**Superior mesenteric artery proteome in mice lacking LRP1 in smooth muscle versus wild type (1 to 386 of 1158)**

LRP1 is a large endocytic and signaling receptor abundant on vascular smooth muscle cells, where it clears lipoproteins, proteases and protease–inhibitor complexes. Mice in which LRP1 is deleted only in smooth muscle spontaneously develop aneurysms of the superior mesenteric artery. This comparison uses that artery, cleaned of adventitia and perivascular fat, from 14-week-old knockout and wild-type littermates, measured by label-free mass spectrometry.

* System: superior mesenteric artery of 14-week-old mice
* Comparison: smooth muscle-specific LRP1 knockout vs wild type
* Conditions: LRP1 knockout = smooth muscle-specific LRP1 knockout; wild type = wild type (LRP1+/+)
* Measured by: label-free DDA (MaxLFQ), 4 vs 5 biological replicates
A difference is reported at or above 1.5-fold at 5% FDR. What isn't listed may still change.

Of 2510 proteins compared, 596 were higher and 562 lower in “LRP1 knockout” than in “wild type”.

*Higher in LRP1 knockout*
Inter-alpha-trypsin inhibitor heavy chain H3 (Itih3): 33x, q=1e-05; Pregnancy zone protein (Pzp): 25x, q=0.0005; THO complex subunit 5 homolog (Thoc5): 24x, q=0.0005; Tenascin (Tnc): 22x, q=0.002; Protein S100-A10 (S100a10): 14x, q=3e-05; Protein S100-A13 (S100a13): 13x, q=2e-06; Acyl-CoA-binding protein (Dbi): 13x, q=0.0005; Inter-alpha-trypsin inhibitor heavy chain H1 (Itih1): 13x, q=0.0001; Reticulocalbin-3 (Rcn3): 12x, q=2e-05; Constitutive coactivator of PPAR-gamma-like protein 1 (FAM120A): 12x, q=8e-06; Enhancer of rudimentary homolog (Erh): 12x, q=2e-05; CCN family member 2 (Ccn2): 12x, q=7e-07; CLIP-associating protein 1 (Clasp1): 12x, q=4e-05; Galectin-1 (Lgals1): 11x, q=1e-05; Beta-glucuronidase (Gusb): 11x, q=4e-05; Angiopoietin-related protein 2 (Angptl2): 11x, q=1e-05; Sorcin (Sri): 10x, q=2e-05; Transgelin-2 (Tagln2): 10x, q=3e-05; Sphingosine-1-phosphate lyase 1 (Sgpl1): 10x, q=2e-05; Calmodulin-1 (Calm1): 9.7x, q=1e-05; Tropomyosin alpha-4 chain (Tpm4): 9.5x, q=3e-05; Brain acid soluble protein 1 (Basp1): 9.4x, q=0.0005; Complement C4-B (C4b): 9.1x, q=0.005; Slit homolog 3 protein (Slit3): 9x, q=7e-07.
Clathrin light chain A (Clta): 8.9x, q=1e-06; Thrombospondin-1 (Thbs1): 8.8x, q=0.007; Beta-2-microglobulin (B2m): 8.5x, q=3e-05; SH3 domain-binding glutamic acid-rich-like protein 3 (Sh3bgrl3): 8.2x, q=0.001; Complement C1q subcomponent subunit C (C1qc): 8.2x, q=0.002; Hemoglobin subunit alpha (Hba): 8.2x, q=0.004; Mannan-binding lectin serine protease 2 (Masp2): 8.1x, q=0.001; Cytochrome c oxidase subunit 5A, mitochondrial (Cox5a): 8.1x, q=1e-05; SPARC-related modular calcium-binding protein 2 (Smoc2): 7.6x, q=1e-05; Cytochrome c oxidase subunit 5B, mitochondrial (Cox5b): 7.6x, q=3e-05; Cytochrome b5 (Cyb5a): 7.5x, q=2e-06; Beta-globin (Hbb-bs): 7.5x, q=0.003; Collagen alpha-1(XII) chain (Col12a1): 7.4x, q=0.0007; Secreted frizzled-related protein 1 (Sfrp1): 7.2x, q=6e-05; Collagen alpha-1(I) chain (Col1a1): 7.2x, q=1e-05; Fibromodulin (Fmod): 6.9x, q=1e-05; ATP synthase F(1) complex subunit delta, mitochondrial (Atp5f1d): 6.6x, q=2e-05; Putative hydrolase DDAH2 (Ddah2): 6.4x, q=0.0001; Myosin-9 (Myh9): 6.2x, q=3e-05; Tropomodulin-2 (Tmod2): 6.2x, q=0.0005; Cytochrome c oxidase subunit 6B1 (Cox6b1): 5.9x, q=9e-06; Neurofilament medium polypeptide (Nefm): 5.8x, q=0.001; Inter-alpha-trypsin inhibitor heavy chain H2 (Itih2): 5.7x, q=0.0008; Pigment epithelium-derived factor (Serpinf1): 5.6x, q=0.0003.
Protein S100-A4 (S100a4): 5.6x, q=0.0002; Collagen alpha-1(V) chain (Col5a1): 5.6x, q=0.002; Cysteine-rich secretory protein LCCL domain-containing 2 (Crispld2): 5.5x, q=0.0009; Tetranectin (Clec3b): 5.5x, q=0.0002; Elastin (Eln): 5.4x, q=0.005; Collagen alpha-2(I) chain (Col1a2): 5.4x, q=0.002; Complement C1q tumor necrosis factor-related protein 5 (C1qtnf5): 5.3x, q=0.0001; ATP synthase F(0) complex subunit 8 (Mtatp8): 5.2x, q=0.0002; Metalloproteinase inhibitor 2 (Timp2): 5.2x, q=2e-05; 10 kDa heat shock protein, mitochondrial (Hspe1): 5.1x, q=8e-05; Apolipoprotein E (Apoe): 5x, q=0.007; Reticulocalbin-1 (Rcn1): 4.9x, q=1e-05; Nucleobindin-1 (Nucb1): 4.8x, q=0.0003; Cytoglobin (Cygb): 4.8x, q=0.02; Fibroleukin (Fgl2): 4.8x, q=2e-05; Immunoglobulin superfamily containing leucine-rich repeat protein (Islr): 4.8x, q=3e-05; Complement C3 (C3): 4.7x, q=0.008; Pro-cathepsin H (Ctsh): 4.7x, q=3e-05; Fibronectin (Fn1): 4.7x, q=0.001; Insulin-like growth factor-binding protein 7 (Igfbp7): 4.7x, q=0.0002; Cytochrome b5 type B (Cyb5b): 4.6x, q=1e-05; Dynactin subunit 2 (Dctn2): 4.6x, q=1e-05; Microtubule-associated protein 6 (Map6): 4.5x, q=0.003; Calumenin (Calu): 4.5x, q=3e-05.
Neurofilament light polypeptide (Nefl): 4.4x, q=0.0007; Beta-hexosaminidase subunit alpha (Hexa): 4.4x, q=3e-05; Apolipoprotein A-I (Apoa1): 4.4x, q=0.02; Protein-lysine 6-oxidase (Lox): 4.4x, q=0.002; Plasma protease C1 inhibitor (Serping1): 4.3x, q=0.002; Protein S100-A11 (S100a11): 4.3x, q=0.0003; Bifunctional epoxide hydrolase 2 (Ephx2): 4.2x, q=0.02; Laminin subunit beta-1 (Lamb1): 4.2x, q=0.0001; Beta-hexosaminidase subunit beta (Hexb): 4.1x, q=5e-05; Galectin-3 (Lgals3): 4.1x, q=2e-05; Tumor protein D54 (Tpd52l2): 4x, q=0.0002; 72 kDa type IV collagenase (Mmp2): 3.9x, q=0.001; Ig gamma-3 chain C region (P03987): 3.9x, q=0.01; Mitochondrial fission 1 protein (Fis1): 3.8x, q=1e-05; Fibrinogen beta chain (Fgb): 3.7x, q=0.01; Calponin-2 (Cnn2): 3.7x, q=0.0001; Eukaryotic translation initiation factor 1 (Eif1): 3.7x, q=3e-05; Collagen alpha-1(XXVIII) chain (Col28a1): 3.7x, q=0.0007; Glia-derived nexin (Serpine2): 3.7x, q=0.002; Gamma-synuclein (Sncg): 3.7x, q=3e-05; LIM and SH3 domain protein 1 (Lasp1): 3.7x, q=5e-05; Translationally-controlled tumor protein (Tpt1): 3.6x, q=0.006; AHNAK nucleoprotein 2 (Ahnak2): 3.6x, q=0.0007; SPARC (Sparc): 3.6x, q=0.0007.

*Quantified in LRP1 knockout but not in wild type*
Serine/threonine-protein kinase TAO3 (Taok3): 4/4 replicates; Cytochrome c oxidase subunit 7A2, mitochondrial (Cox7a2): 4/4 replicates; Mitochondrial import inner membrane translocase subunit Tim13 (Timm13): 4/4 replicates; Apolipoprotein C-I (Apoc1): 4/4 replicates; Small ubiquitin-related modifier 2 (Sumo2): 4/4 replicates; Cytochrome c oxidase subunit 7C, mitochondrial (Cox7c): 4/4 replicates; Alpha-1-antitrypsin 1-4 (Serpina1d): 4/4 replicates; Dynein light chain roadblock-type 1 (Dynlrb1): 4/4 replicates; Coiled-coil domain-containing protein 90B, mitochondrial (Ccdc90b): 4/4 replicates; A disintegrin and metalloproteinase with thrombospondin motifs 2 (Adamts2): 4/4 replicates; Immunoglobulin heavy constant gamma 2B (Ighg2b): 4/4 replicates; Coronin-1A (Coro1a): 4/4 replicates; Mannose-binding protein A (Mbl1): 4/4 replicates; Cystatin-B (Cstb): 4/4 replicates; RNA-binding protein 14 (Rbm14): 4/4 replicates; Multiple coagulation factor deficiency protein 2 homolog (Mcfd2): 4/4 replicates; Coagulation factor IX (F9): 4/4 replicates; H-2 class II histocompatibility antigen gamma chain (Cd74): 4/4 replicates; Plastin-2 (Lcp1): 4/4 replicates.
Rho GDP-dissociation inhibitor 2 (Arhgdib): 4/4 replicates; Ubiquitin-like protein ISG15 (Isg15): 4/4 replicates; C4b-binding protein (C4bpa): 4/4 replicates; Nucleobindin-2 (Nucb2): 4/4 replicates; NPC intracellular cholesterol transporter 2 (Npc2): 4/4 replicates; Programmed cell death protein 6 (Pdcd6): 4/4 replicates; Macrophage migration inhibitory factor (Mif): 4/4 replicates; Apolipoprotein C-III (Apoc3): 4/4 replicates; Immunoglobulin kappa variable 5-39 (Igkv5-39): 4/4 replicates; ER lumen protein-retaining receptor 1 (Kdelr1): 4/4 replicates; Growth/differentiation factor 10 (Gdf10): 4/4 replicates; NADH dehydrogenase [ubiquinone] iron-sulfur protein 6, mitochondrial (Ndufs6): 4/4 replicates; Legumain (Lgmn): 4/4 replicates; C-type lectin domain family 11 member A (Clec11a): 4/4 replicates; Astrocytic phosphoprotein PEA-15 (Pea15): 4/4 replicates; Phospholipase B-like 1 (Plbd1): 4/4 replicates; Mannose-binding protein C (Mbl2): 4/4 replicates; Cartilage oligomeric matrix protein (Comp): 4/4 replicates; CCN family member 1 (Ccn1): 4/4 replicates.
Eukaryotic translation initiation factor 1A (Eif1a): 4/4 replicates; Dipeptidyl peptidase 1 (Ctsc): 4/4 replicates; Cathepsin S (Ctss): 4/4 replicates; Immunoglobulin kappa variable 12-44 (Igkv12-44): 4/4 replicates; Interferon-activable protein 204 (Ifi204): 4/4 replicates; Guanine nucleotide-binding protein G(I)/G(S)/G(O) subunit gamma-2 (Gng2): 4/4 replicates; Putative phospholipase B-like 2 (Plbd2): 4/4 replicates; Regulator of chromosome condensation (Rcc1): 4/4 replicates; Receptor-type tyrosine-protein phosphatase C (Ptprc): 4/4 replicates; Sclerostin (Sost): 4/4 replicates; Thioredoxin domain-containing protein 12 (Txndc12): 4/4 replicates; 5'-3' exonuclease PLD4 (Pld4): 4/4 replicates; High affinity immunoglobulin epsilon receptor subunit gamma (Fcer1g): 4/4 replicates; Ig kappa chain V-III region PC 2880/PC 1229 (P01654): 4/4 replicates; H-2 class II histocompatibility antigen, E-B beta chain (H2-Eb1): 4/4 replicates; Ragulator complex protein LAMTOR1 (Lamtor1): 4/4 replicates; Selenoprotein F (Selenof): 4/4 replicates; Coiled-coil domain-containing protein 80 (Ccdc80): 4/4 replicates; Stromal cell-derived factor 2-like protein 1 (Sdf2l1): 4/4 replicates.
MARCKS-related protein (Marcksl1): 4/4 replicates; Midkine (Mdk): 4/4 replicates; Transcription factor BTF3 (Btf3): 4/4 replicates; Scavenger receptor class A member 3 (Scara3): 4/4 replicates; Nuclear transport factor 2 (Nutf2): 4/4 replicates; U6 snRNA-associated Sm-like protein LSm8 (Lsm8): 4/4 replicates; Neuropilin-1 (Nrp1): 4/4 replicates; Macrophage galactose N-acetyl-galactosamine specific lectin 2 isoform i (Mgl2): 4/4 replicates; Inactive serine protease PAMR1 (Pamr1): 4/4 replicates; Immunoglobulin heavy variable 5-17 (Ighv5-17): 4/4 replicates; Ragulator complex protein LAMTOR3 (Lamtor3): 4/4 replicates; Cartilage-associated protein (Crtap): 4/4 replicates; TOM1-like protein 2 (Tom1l2): 4/4 replicates; Immunoglobulin J chain (Jchain): 4/4 replicates; Cadherin-2 (Cdh2): 4/4 replicates; Lysyl oxidase homolog 2 (Loxl2): 4/4 replicates; Arfaptin-1 (Arfip1): 4/4 replicates; Probable carboxypeptidase X1 (Cpxm1): 4/4 replicates; Calcineurin B homologous protein 1 (Chp1): 4/4 replicates.
Ganglioside GM2 activator (Gm2a): 4/4 replicates; Lymphocyte-specific protein 1 (Lsp1): 4/4 replicates; Small nuclear ribonucleoprotein F (Snrpf): 4/4 replicates; Calcineurin subunit B type 1 (Ppp3r1): 4/4 replicates; Abl interactor 1 (Abi1): 4/4 replicates; Ig kappa chain V-III region MOPC 63 (P01661): 4/4 replicates; Collagen alpha-1(XVI) chain (Col16a1): 4/4 replicates; Syntaxin-8 (Stx8): 4/4 replicates; Tumor protein D52 (Tpd52): 4/4 replicates; Neudesin (Nenf): 4/4 replicates; Eukaryotic translation initiation factor 3 subunit K (Eif3k): 4/4 replicates; E3 ubiquitin/ISG15 ligase TRIM25 (Trim25): 4/4 replicates; Thioredoxin, mitochondrial (Txn2): 4/4 replicates; Mitochondrial antiviral-signaling protein (Mavs): 4/4 replicates; c-Myc-binding protein (Mycbp): 4/4 replicates; Epidermal growth factor receptor substrate 15-like 1 (Eps15l1): 4/4 replicates; Receptor-type tyrosine-protein phosphatase alpha (Ptpra): 4/4 replicates; D-aminoacyl-tRNA deacylase 2 (Dtd2): 4/4 replicates; Argininosuccinate synthase (Ass1): 4/4 replicates.
Interferon-activable protein 205-A (Ifi205a): 4/4 replicates; A disintegrin and metalloproteinase with thrombospondin motifs 1 (Adamts1): 4/4 replicates.

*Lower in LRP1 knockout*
Amine oxidase [copper-containing] 3 (Aoc3): 12x, q=5e-06; MARVEL domain-containing protein 1 (Marveld1): 8.8x, q=8e-05; Carbonyl reductase [NADPH] 2 (Cbr2): 7.6x, q=0.0004; Prolow-density lipoprotein receptor-related protein 1 (Lrp1): 6.5x, q=5e-06; C-Jun-amino-terminal kinase-interacting protein 4 (Spag9): 6.4x, q=0.0003; Caveolin-2 (Cav2): 6.3x, q=1e-05; Caveolin-1 (Cav1): 6x, q=3e-05; Phosphoglucomutase-like protein 5 (Pgm5): 5.9x, q=0.005; Sarcoplasmic/endoplasmic reticulum calcium ATPase 3 (Atp2a3): 5.6x, q=8e-06; PRA1 family protein 3 (Arl6ip5): 4.8x, q=2e-05; Tetraspanin-2 (Tspan2): 4.5x, q=8e-05; CDGSH iron-sulfur domain-containing protein 1 (Cisd1): 4.5x, q=1e-05; CD151 antigen (Cd151): 4.4x, q=8e-05; Lactadherin (Mfge8): 4.4x, q=0.001; Sushi domain-containing protein 2 (Susd2): 4.4x, q=3e-05; Folate receptor beta (Folr2): 4.3x, q=0.001; Creatine kinase B-type (Ckb): 4.3x, q=0.0001; Myosin-11 (Myh11): 4.2x, q=0.0002; Protein FAM162A (Fam162a): 4.2x, q=1e-05; Methyltransferase-like 7A1 (Mettl7a1): 4.1x, q=0.0007; Neuroplastin (Nptn): 4.1x, q=1e-05; Inositol polyphosphate-5-phosphatase A (Inpp5a): 4x, q=8e-06; Multimerin-2 (Mmrn2): 4x, q=0.0002; Dimethylaniline monooxygenase [N-oxide-forming] 2 (Fmo2): 3.9x, q=0.002; Platelet glycoprotein 4 (Cd36): 3.8x, q=0.03; Voltage-dependent calcium channel subunit alpha-2/delta-1 (Cacna2d1): 3.8x, q=2e-05; Heat shock 70 kDa protein 1A (Hspa1a): 3.8x, q=0.0002; Voltage-gated monoatomic cation channel TMEM109 (Tmem109): 3.8x, q=3e-05.
Myosin light chain kinase, smooth muscle (Mylk): 3.8x, q=1e-05; Transmembrane protein 43 (Tmem43): 3.7x, q=3e-05; Amine oxidase [flavin-containing] B (Maob): 3.7x, q=0.0003; Sarcospan (Sspn): 3.6x, q=0.0002; FUN14 domain-containing protein 2 (Fundc2): 3.6x, q=2e-05; Prostacyclin synthase (Ptgis): 3.6x, q=8e-05; Mitochondrial carrier homolog 2 (Mtch2): 3.6x, q=5e-05; NADH dehydrogenase [ubiquinone] 1 beta subcomplex subunit 6 (Ndufb6): 3.6x, q=1e-05; Equilibrative nucleoside transporter 1 (Slc29a1): 3.5x, q=0.0001; Isocitrate dehydrogenase [NADP], mitochondrial (Idh2): 3.5x, q=8e-06; Glypican-6 (Gpc6): 3.5x, q=0.0002; Flavin-containing monooxygenase 3 (Fmo3): 3.5x, q=0.0005; Myeloid-associated differentiation marker (Myadm): 3.4x, q=0.0002; Adipocyte plasma membrane-associated protein (Apmap): 3.4x, q=1e-05; Epoxide hydrolase 1 (Ephx1): 3.3x, q=3e-05; Reticulon-2 (Rtn2): 3.3x, q=0.0002; Electron transfer flavoprotein-ubiquinone oxidoreductase, mitochondrial (Etfdh): 3.2x, q=8e-06; Carnitine O-palmitoyltransferase 2, mitochondrial (Cpt2): 3.2x, q=2e-05; Endoplasmic reticulum metallopeptidase 1 (Ermp1): 3.2x, q=2e-05; Importin-9 (Ipo9): 3.1x, q=0.004; Acid sphingomyelinase-like phosphodiesterase 3b (Smpdl3b): 3.1x, q=0.0001; Platelet endothelial cell adhesion molecule (Pecam1): 3.1x, q=0.0008; Caveolin-3 (Cav3): 3.1x, q=7e-05; Glutathione S-transferase Mu 1 (Gstm1): 3x, q=0.02; EH domain-containing protein 2 (Ehd2): 3x, q=0.0007; Equilibrative nucleobase transporter 1 (Slc43a3): 3x, q=0.0009; Sarcoplasmic/endoplasmic reticulum calcium ATPase 2 (Atp2a2): 3x, q=0.0001; Ras-related protein R-Ras (Rras): 3x, q=4e-05.
Leiomodin-1 (Lmod1): 2.9x, q=0.0003; Basal cell adhesion molecule (Bcam): 2.9x, q=0.0004; Cysteine and glycine-rich protein 1 (Csrp1): 2.9x, q=9e-05; Junctional adhesion molecule C (Jam3): 2.9x, q=0.002; NADH-ubiquinone oxidoreductase chain 4 (Mtnd4): 2.9x, q=0.0008; Prenylcysteine oxidase 1-like (Pcyox1l): 2.9x, q=6e-05; P2X purinoceptor 1 (P2rx1): 2.9x, q=0.004; Phosphatidylinositol transfer protein alpha isoform (Pitpna): 2.9x, q=0.001; Frizzled-7 (Fzd7): 2.9x, q=0.001; Smoothelin (Smtn): 2.8x, q=0.0008; Caveolae-associated protein 3 (Cavin3): 2.8x, q=0.001; Plasma membrane calcium-transporting ATPase 4 (Atp2b4): 2.8x, q=0.0001; 1-phosphatidylinositol 4,5-bisphosphate phosphodiesterase (Plcb4): 2.8x, q=0.001; NADH dehydrogenase [ubiquinone] 1 beta subcomplex subunit 7 (Ndufb7): 2.8x, q=0.0009; Torsin-1B (Tor1b): 2.8x, q=0.0006; Nuclear envelope integral membrane protein 1 (Nemp1): 2.8x, q=0.0007; OX-2 membrane glycoprotein (Cd200): 2.8x, q=7e-05; Tropomyosin alpha-1 chain (Tpm1): 2.8x, q=0.0006; Endoplasmic reticulum-Golgi intermediate compartment protein 3 (Ergic3): 2.7x, q=0.005; Transmembrane protein 65 (Tmem65): 2.7x, q=0.0004; Endonuclease domain-containing 1 protein (Endod1): 2.7x, q=8e-05; Anoctamin-10 (Ano10): 2.7x, q=0.0001; Guanylate cyclase soluble subunit alpha-1 (Gucy1a1): 2.7x, q=0.003; CD9 antigen (Cd9): 2.7x, q=0.002; 26S proteasome non-ATPase regulatory subunit 14 (Psmd14): 2.7x, q=0.001; MICOS complex subunit Mic19 (Chchd3): 2.7x, q=9e-05; MICOS complex subunit Mic25 (Chchd6): 2.7x, q=0.0007; Ectonucleoside triphosphate diphosphohydrolase 1 (Entpd1): 2.7x, q=3e-05.
Prostaglandin G/H synthase 1 (Ptgs1): 2.7x, q=0.0009; Cytochrome b (Mt-Cyb): 2.6x, q=0.0005; Adenylyl cyclase-associated protein 2 (Cap2): 2.6x, q=0.0005; L-lactate dehydrogenase B chain (Ldhb): 2.6x, q=0.007; Alpha-parvin (Parva): 2.6x, q=0.0004; Flavin-containing monooxygenase 1 (Fmo1): 2.6x, q=0.0006; Tropomyosin beta chain (Tpm2): 2.5x, q=0.001; Synaptophysin-like protein 1 (Sypl1): 2.5x, q=0.0005; NADH dehydrogenase [ubiquinone] 1 beta subcomplex subunit 9 (Ndufb9): 2.5x, q=0.002; Leukocyte surface antigen CD47 (Cd47): 2.5x, q=0.001; NADH-ubiquinone oxidoreductase chain 1 (Mtnd1): 2.5x, q=4e-05; Cytochrome c oxidase subunit 1 (Mtco1): 2.5x, q=7e-05.

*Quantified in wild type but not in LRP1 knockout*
Calcium-independent phospholipase A2-gamma (Pnpla8): 4/5 replicates; Protein transport protein Sec61 subunit beta (Sec61b): 5/5 replicates; Small integral membrane protein 15 (Smim15): 5/5 replicates; Endothelial protein C receptor (Procr): 4/5 replicates; Protein stum homolog (Stum): 5/5 replicates; Sodium/potassium-transporting ATPase subunit beta-2 (Atp1b2): 5/5 replicates; Phospholipid scramblase 3 (Plscr3): 5/5 replicates; Trafficking protein particle complex subunit 5 (Trappc5): 5/5 replicates; Lysosomal cobalamin transport escort protein LMBD1 (Lmbrd1): 4/5 replicates; Transmembrane protein 254 (Tmem254): 4/5 replicates; CD59A glycoprotein (Cd59a): 4/5 replicates; RNA-binding protein 8A (Rbm8a): 5/5 replicates; Transmembrane protein 11, mitochondrial (Tmem11): 5/5 replicates; Peptidyl-tRNA hydrolase 2, mitochondrial (Ptrh2): 4/5 replicates; Rho-related GTP-binding protein RhoB (Rhob): 5/5 replicates; Vitamin K epoxide reductase complex subunit 1 (Vkorc1): 5/5 replicates; Limbic system-associated membrane protein (Lsamp): 5/5 replicates; Large ribosomal subunit protein uL29 (Rpl35): 4/5 replicates; Cytochrome P450 2E1 (Cyp2e1): 4/5 replicates; Protein lifeguard 3 (Tmbim1): 5/5 replicates; Heat shock protein beta-6 (Hspb6): 5/5 replicates.
Growth hormone-inducible transmembrane protein (Ghitm): 5/5 replicates; Creatine kinase M-type (Ckm): 5/5 replicates; Sortilin (Sort1): 5/5 replicates; Calcium-activated potassium channel subunit beta-1 (Kcnmb1): 5/5 replicates; Epimerase family protein SDR39U1 (Sdr39u1): 5/5 replicates; Very long chain fatty acid elongase 1 (Elovl1): 4/5 replicates; Heparan-alpha-glucosaminide N-acetyltransferase (Hgsnat): 5/5 replicates; Indolethylamine N-methyltransferase (Inmt): 4/5 replicates; Alpha-sarcoglycan (Sgca): 5/5 replicates; U2 snRNP-associated SURP motif-containing protein (U2surp): 4/5 replicates; Lysophospholipid acyltransferase 5 (Lpcat3): 5/5 replicates; Dihydroorotate dehydrogenase (quinone), mitochondrial (Dhodh): 5/5 replicates; Charged multivesicular body protein 6 (Chmp6): 5/5 replicates; E3 ubiquitin-protein ligase MARCHF5 (Marchf5): 4/5 replicates; SPARC-like protein 1 (Sparcl1): 5/5 replicates; Inactive hydroxysteroid dehydrogenase-like protein 1 (Hsdl1): 5/5 replicates; Chemerin-like receptor 1 (Cmklr1): 5/5 replicates; L-2-hydroxyglutarate dehydrogenase, mitochondrial (L2hgdh): 5/5 replicates; 1,4-alpha-glucan-branching enzyme (Gbe1): 4/5 replicates; N-alpha-acetyltransferase 15, NatA auxiliary subunit (Naa15): 5/5 replicates; Ras-related protein Rab-24 (Rab24): 5/5 replicates.
Claudin-5 (Cldn5): 4/5 replicates; Trimeric intracellular cation channel type B (Tmem38b): 5/5 replicates; GPI-anchor transamidase (Pigk): 5/5 replicates; NADH dehydrogenase [ubiquinone] 1 alpha subcomplex assembly factor 4 (Ndufaf4): 5/5 replicates; Vitamin K epoxide reductase complex subunit 1-like protein 1 (Vkorc1l1): 5/5 replicates; Armadillo repeat-containing protein 1 (Armc1): 5/5 replicates; Myotonin-protein kinase (Dmpk): 5/5 replicates; Thromboxane A2 receptor (Tbxa2r): 5/5 replicates; Urokinase plasminogen activator surface receptor (Plaur): 5/5 replicates; Nucleoside diphosphate kinase 3 (Nme3): 5/5 replicates; Phospholipid scramblase 4 (Plscr4): 5/5 replicates; Tetraspanin-14 (Tspan14): 5/5 replicates; Mas-related G-protein coupled receptor member F (Mrgprf): 5/5 replicates; Disheveled-associated activator of morphogenesis 1 (Daam1): 5/5 replicates; Caspase recruitment domain-containing protein 19 (Card19): 5/5 replicates; Thioredoxin-related transmembrane protein 2 (Tmx2): 5/5 replicates; Solute carrier family 2, facilitated glucose transporter member 4 (Slc2a4): 5/5 replicates; Collagen alpha-1(XIX) chain (Col19a1): 5/5 replicates; RIKEN cDNA 4930523C07 gene (4930523C07Rik): 5/5 replicates; Inositol polyphosphate 5-phosphatase K (Inpp5k): 4/5 replicates; Pituitary tumor-transforming gene 1 protein-interacting protein (Pttg1ip): 4/5 replicates.
Long-chain fatty acid transport protein 1 (Slc27a1): 5/5 replicates; Malonyl-CoA decarboxylase, mitochondrial (Mlycd): 5/5 replicates; Transmembrane protein 245 (Tmem245): 4/5 replicates; Glycerophosphocholine cholinephosphodiesterase ENPP6 (Enpp6): 5/5 replicates; NAD(P)H oxidoreductase RTN4IP1, mitochondrial (Rtn4ip1): 5/5 replicates; Sortilin-related receptor (Sorl1): 5/5 replicates; Synaptogyrin-3 (Syngr3): 4/5 replicates; Fumarylacetoacetase (Fah): 5/5 replicates; Vasorin (Vasn): 4/5 replicates; Transmembrane protein 47 (Tmem47): 5/5 replicates; Nitric oxide synthase 3 (Nos3): 5/5 replicates; Steryl-sulfatase (Sts): 5/5 replicates; Mitofusin-2 (Mfn2): 5/5 replicates; Resistin (Retn): 4/5 replicates; Sorbitol dehydrogenase (Sord): 5/5 replicates; NADP-dependent malic enzyme, mitochondrial (Me3): 5/5 replicates; Serine/threonine-protein kinase mTOR (Mtor): 5/5 replicates; Glypican-4 (Gpc4): 5/5 replicates; Synapsin-2 (Syn2): 5/5 replicates; Holocytochrome c-type synthase (Hccs): 4/5 replicates; Ubiquinone biosynthesis monooxygenase COQ6, mitochondrial (Coq6): 5/5 replicates.
Dehydrogenase/reductase SDR family member 7B (Dhrs7b): 5/5 replicates; Alpha-1,2-mannosyltransferase ALG9 (Alg9): 4/5 replicates; Endoplasmic reticulum junction formation protein lunapark (Lnpk): 4/5 replicates; Retinoic acid-induced protein 3 (Gprc5a): 5/5 replicates; [Pyruvate dehydrogenase (acetyl-transferring)] kinase isozyme 3, mitochondrial (Pdk3): 5/5 replicates; Transmembrane protein 19 (Tmem19): 5/5 replicates; Ephrin-A5 (Efna5): 5/5 replicates; Prostaglandin E synthase 2 (Ptges2): 5/5 replicates; Beta-arrestin-1 (Arrb1): 4/5 replicates; NHL repeat-containing protein 2 (Nhlrc2): 5/5 replicates; 3-oxoacyl-[acyl-carrier-protein] reductase (Cbr4): 5/5 replicates; Inactive rhomboid protein 1 (Rhbdf1): 4/5 replicates; (3R)-3-hydroxyacyl-CoA dehydrogenase (Hsd17b8): 5/5 replicates.

Matricellular and TGF-β- or angiotensin II-responsive proteins such as tenascin-C, CCN2, thrombospondin-1 and Angptl2 rise strongly in the knockout. Contractile smooth muscle proteins (Myh11, Myl9) and the caveolae proteins caveolin-1 and caveolin-2 fall. The knockout arteries are aneurysmal and remodeled, so many differences reflect altered tissue composition, including accumulation of plasma proteins (inter-alpha-trypsin inhibitor chains, pregnancy zone protein, complement C4) in the damaged wall.